## Homo sapiens KIF1C, Kinesin-like protein KIF1C (entries 1 to 182 of 365)

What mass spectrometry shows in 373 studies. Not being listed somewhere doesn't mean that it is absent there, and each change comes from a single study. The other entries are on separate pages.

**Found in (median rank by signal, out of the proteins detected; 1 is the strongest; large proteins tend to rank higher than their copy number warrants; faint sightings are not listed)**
  trophectoderm-like cells — #910 of 8600 (1 study)
  MRC-5 cells — #880 of 5900 (1 study)
  MRC-5 cells (Homo sapiens with Simian adenovirus Y25 with Severe acute respiratory syndrome coronavirus 2) — #980 of 5900 (1 study)
  mesangial cells — #1100 of 6800 (1 study)
  luminal progenitor cells — #1000 of 5800 (1 study)
  urothelial cells (Homo sapiens with BK polyomavirus) — #1200 of 7500 (1 study)
  urothelial cells — #1200 of 7500 (1 study)
  skeletal muscle fibers — #600 of 1800 (3 studies, 430 to 640)
  cultured breast cell line — #1300 of 6900 (1 study)
  fibroblasts (Homo sapiens with Murine respirovirus) — #1400 of 7300 (1 study)
  MCF7 and T47D cells — #1400 of 7400 (1 study)
  iPSC-derived midbrain progenitor cells — #1400 of 6700 (1 study)
  BT-20 cells — #1600 of 8100 (1 study)
  renal proximal tubular epithelial cells — #1600 of 7500 (1 study)
  HFFF2 cells — #1500 of 6700 (1 study)
  renal proximal tubular epithelial cells (Homo sapiens with BK polyomavirus) — #1600 of 7500 (1 study)
  U251 cells — #1500 of 6600 (2 studies, 51 to 3000)
  tumor pericytes — #1500 of 5600 (1 study)
  induced neurons — #1700 of 7600 (1 study)
  cardiac organoids — #1600 of 6600 (1 study)
  valve interstitial cells — #1700 of 7600 (1 study)
  bronchial epithelial cells (Homo sapiens with Severe acute respiratory syndrome-related coronavirus) — #1500 of 5400 (1 study)
  bronchial epithelial cells (Homo sapiens with Severe acute respiratory syndrome coronavirus 2) — #1500 of 5400 (1 study)
  bronchial epithelial cells — #1500 of 5500 (1 study)
  hCMEC/D3 cells — #1600 of 5500 (2 studies, 1100 to 2000)
  synovial membrane — #1800 of 7000 (1 study)
  MEL202 R625G-DEG cells — #1900 of 7900 (1 study)
  metastatic pancreatic ductal adenocarcinoma tumor — #1900 of 7000 (1 study)
  22Rv1 cells — #1800 of 6300 (2 studies, 1800 to 1900)
  LM2 cells — #2100 of 7400 (1 study)
  dermal microvascular endothelial cells — #2000 of 6700 (2 studies, 1100 to 2900)
  soleus muscle — #1900 of 5800 (1 study)
  Hs 578T cells — #1900 of 5600 (2 studies, 1800 to 1900)
  kidney tubular epithelial cells — #2500 of 9200 (1 study)
  kidney tubulointerstitium — #2200 of 6800 (1 study)
  DKFZ-BT40 cells — #2000 of 5600 (1 study)
  THP-1 macrophages (Homo sapiens with Vaccinia virus) — #2400 of 7200 (1 study)
  A-498 cells — #2400 of 7400 (1 study)
  colon cancer cells — #2200 of 6100 (1 study)
  ARPE-19 cells — #2600 of 8300 (1 study)
  AsPC-1 cells — #2400 of 6700 (1 study)
  1321N1 cells — #3100 of 11000 (1 study)
  LNCaP AI cells — #2400 of 6700 (1 study)
  PNT1A cells — #2200 of 5300 (1 study)
  esophagus — #2300 of 6000 (1 study)
  A549 cells (Homo sapiens with Severe acute respiratory syndrome coronavirus 2) — #2300 of 6000 (2 studies)
  HEK293 Flp-In cells — #2800 of 8400 (1 study)
  HUVEC — #2800 of 8500 (3 studies, 2400 to 4300)
  skin fibroblasts — #2100 of 4900 (4 studies, 1600 to 3200)
  HFFF-TERT fibroblasts — #2500 of 6900 (2 studies)
  HFFF2 cells (Homo sapiens with Human betaherpesvirus 5) — #2500 of 6800 (1 study)
  cancer cell lines — #2600 of 6900 (2 studies, 2500 to 2600)
  HFFF-TERT fibroblasts (Homo sapiens with Vaccinia virus) — #2600 of 6900 (2 studies)
  right atrium — #2200 of 5200 (2 studies, 2200 to 2300)
  DKFZ-BT66 cells — #2300 of 5700 (1 study)
  ovarian clear cell carcinoma cells — #2400 of 6100 (1 study)
  MDA-MB-231 cells — #2500 of 6400 (13 studies, middle half 2100 to 3900)
  T24 cells — #2800 of 7700 (2 studies, 2500 to 3100)
  skeletal muscle — #2200 of 4700 (3 studies, 1900 to 3100)
  bone marrow mesenchymal stem cells — #2700 of 7100 (1 study)
  A549 cells (Homo sapiens with Influenza B virus) — #2400 of 5300 (1 study)
  dermal lymphatic endothelial cells — #2200 of 4600 (1 study)
  HaCaT cells — #3000 of 8400 (3 studies, 2600 to 3100)
  A549-ACE2 cells (Homo sapiens with Severe acute respiratory syndrome coronavirus 2) — #2600 of 6300 (1 study)
  RCC4 cells — #2600 of 6300 (1 study)
  GP2d cells — #2600 of 6200 (1 study)
  brain microvascular endothelial cells — #2700 of 6500 (2 studies, 2000 to 3300)
  mesenchymal stem cells — #2800 of 6900 (2 studies, 2000 to 3500)
  SCC13 cells — #2200 of 4400 (1 study)
  OVCAR-8 cells — #2700 of 6300 (2 studies, 2000 to 3300)
  left ventricle — #2600 of 6100 (2 studies, 2500 to 2800)
  Huh7 cells (Homo sapiens with MERS coronavirus) — #2800 of 6900 (1 study)
  liver spheroids — #2600 of 5900 (1 study)
  HFFF-TERT fibroblasts (Homo sapiens with human cytomegalovirus) — #2600 of 5800 (1 study)
  foreskin fibroblasts — #2900 of 7200 (1 study)
  1BR3-hTERT cells — #2900 of 7400 (1 study)
  coronary artery smooth muscle cells — #2100 of 3800 (1 study)
  left atrium — #2500 of 5300 (1 study)
  colon goblet cells — #2800 of 6800 (1 study)
  MDA-MB-468 cells — #2800 of 6700 (3 studies, 2500 to 3000)
  pluripotent stem cells — #2600 of 5600 (1 study)
  LS180 cells — #3600 of 11000 (1 study)
  blood outgrowth endothelial cells — #3200 of 8300 (1 study)
  lung endothelial cells — #3200 of 8500 (1 study)
  hepatic stellate cells — #2800 of 6400 (1 study)
  A549-ACE2 cells — #2800 of 6300 (1 study)
  lung tumor — #2900 of 6800 (2 studies, 1800 to 3900)
  proximal tubular epithelial cells — #2800 of 6400 (1 study)
  ovarian tumor — #3100 of 7700 (2 studies, 220 to 5900)
  HT-29 cells — #3200 of 8300 (4 studies, 960 to 3800)
  breast tumor — #2900 of 6700 (1 study)
  osteoblasts — #3000 of 7100 (1 study)
  tear fluid — #2000 of 3200 (2 studies, 1900 to 2200)
  SNU-C5 cells (Homo sapiens with Escherichia coli) — #3400 of 9100 (1 study)
  A549 cells (Homo sapiens with Simian adenovirus Y25 with Severe acute respiratory syndrome coronavirus 2) — #2900 of 6400 (1 study)
  lung — #3500 of 9800 (2 studies, 2700 to 4400)
  SNU-C5 cells — #3200 of 8000 (1 study)
  myotubes — #2500 of 4800 (1 study)
  cancer-associated fibroblasts — #3000 of 6700 (2 studies, 1900 to 4000)
  cardiac endothelial cells — #3300 of 8400 (1 study)
  breast — #3100 of 7300 (1 study)
  AC16 cells (Homo sapiens with Severe acute respiratory syndrome coronavirus 2) — #2400 of 4400 (1 study)
  Huh7 cells (Homo sapiens with SARS coronavirus) — #2900 of 6500 (1 study)
  kidney endothelial cells — #3400 of 8500 (1 study)
  UM-UC-3 cells — #2600 of 5200 (1 study)
  IMR-90 cells — #3200 of 7500 (1 study)
  fibroblasts — #3200 of 7300 (3 studies, 1400 to 5200)
  HEK293T cells — #3200 of 7500 (14 studies, middle half 2600 to 5100)
  low-grade serous ovarian carcinoma cell lines — #2800 of 5500 (1 study)
  HPAC cells — #2900 of 6100 (1 study)
  HCCLM3 cells — #2900 of 5800 (1 study)
  A549 cells (Homo sapiens with Influenza A virus) — #3500 of 8600 (3 studies, 2800 to 4100)
  Ishikawa cells — #3100 of 6800 (1 study)
  hTERT RPE-1 cells — #3400 of 7800 (2 studies, 1900 to 4800)
  colon organoids — #2800 of 5400 (2 studies, 1900 to 3700)
  A375 cells — #3400 of 8000 (4 studies, 1600 to 5500)
  kidney — #3100 of 6400 (1 study)
  keratinocytes — #2500 of 4400 (2 studies, 2500 to 2600)
  RKO cells — #3100 of 6500 (6 studies, 1800 to 3100)
  liver sinusoidal endothelial cells — #3200 of 6800 (1 study)
  HaCaT cells (Homo sapiens with Human alphaherpesvirus 1) — #2900 of 5800 (1 study)
  giant cell tumor of bone cells — #3300 of 7000 (1 study)
  BT-549 cells — #3000 of 5900 (4 studies, 2100 to 4000)
  aortic endothelial cells — #3100 of 6100 (2 studies, 2300 to 3800)
  Huh1 cells — #3000 of 5900 (2 studies, 2300 to 3700)
  liver endothelial cells — #3600 of 8400 (1 study)
  articular chondrocytes — #3400 of 7200 (1 study)
  MAST109 cells — #3700 of 8700 (1 study)
  DLD-1 cells — #3800 of 8900 (3 studies, 3100 to 5300)
  synovial fibroblasts — #3100 of 6000 (1 study)
  HCT116 cells — #3300 of 6700 (14 studies, middle half 3000 to 4000)
  GSC456 glioblastoma stem cells — #3300 of 7000 (1 study)
  MCF10A cells — #3400 of 7400 (3 studies, 3200 to 3500)
  OECM-1 cells — #3300 of 6700 (1 study)
  induced pluripotent stem cells — #3500 of 7800 (7 studies, 1700 to 5700)
  osteosarcoma cells — #3400 of 7100 (1 study)
  MIA PaCa-2 cells — #3400 of 7000 (3 studies, 2700 to 5700)
  HepG2 cells — #3600 of 7800 (12 studies, middle half 3100 to 4300)
  fibroblasts (Homo sapiens with Human betaherpesvirus 5) — #3400 of 6900 (1 study)
  organotypic epidermis — #3300 of 6700 (1 study)
  MFM223 and MDA-MB-231 cells — #3400 of 6900 (1 study)
  VL-17A cells — #3200 of 6100 (1 study)
  bone marrow mesenchymal stromal cells — #3100 of 5800 (1 study)
  brain endothelial cells — #3800 of 8500 (1 study)
  Caco-2 cells (Homo sapiens with Severe acute respiratory syndrome coronavirus 2) — #2900 of 4900 (1 study)
  MDA-MB-231-LM2 cells — #3100 of 5600 (1 study)
  Huh7 cells — #3600 of 7600 (7 studies, 1200 to 4500)
  TIG-3 cells — #3400 of 6700 (1 study)
  heart — #2800 of 4400 (1 study)
  BT-474 cells — #3100 of 5600 (3 studies, 3000 to 3200)
  KM12SM cells — #3500 of 6700 (1 study)
  liver — #3300 of 6100 (5 studies, 2700 to 4200)
  HEK293 cells — #3600 of 7200 (16 studies, middle half 2900 to 4500)
  NCI-H292 cells — #3300 of 6000 (1 study)
  embryoid bodies — #3700 of 7200 (1 study)
  HT-1080 cells — #4000 of 8500 (2 studies, 3500 to 4500)
  SK-MEL-28 cells — #4500 of 11000 (1 study)
  SK-BR-3 cells — #3300 of 5700 (2 studies, 2900 to 3700)
  U-87 MG cells — #3700 of 7400 (1 study)
  A549 cells — #3800 of 7300 (15 studies, middle half 3100 to 4000)
  lung microvascular endothelial cells — #3000 of 4600 (1 study)
  transplanted colon organoids — #3600 of 6700 (1 study)
  cultured cancer cells — #4000 of 8300 (1 study)
  Hep3B2.1-7 cells — #3600 of 6600 (1 study)
  aortic smooth muscle cells — #3200 of 5300 (1 study)
  hepatocytes — #3200 of 5200 (2 studies, 3000 to 3400)
  umbilical vein endothelial cells — #3400 of 5900 (3 studies, 3200 to 3500)
  pancreatic tumor — #4000 of 8200 (2 studies, 3700 to 4300)
  placenta barrier model — #3700 of 7000 (1 study)
  KM12C cells — #3700 of 6800 (1 study)
  trophoblast stem cells — #2900 of 4400 (1 study)
  MCF-7 cells — #3800 of 7400 (13 studies, middle half 3100 to 4000)
  HBEC3-KT cells — #3000 of 4600 (1 study)
  T47D cells — #3400 of 5900 (3 studies, 3100 to 4200)
  myocardium — #3500 of 6000 (1 study)
  endothelial cells — #2900 of 4300 (1 study)
  AGS cells — #3600 of 6400 (2 studies)
  SNU-423 cells — #3700 of 6600 (1 study)
  SUM159PT cells — #3500 of 6000 (2 studies, 3200 to 3800)
  A2780 cells — #3900 of 7600 (2 studies, 3500 to 4400)
  LX-2 cells — #3900 of 7300 (2 studies, 3700 to 4100)
  OVCAR-3 cells — #4300 of 8700 (2 studies, 3600 to 4900)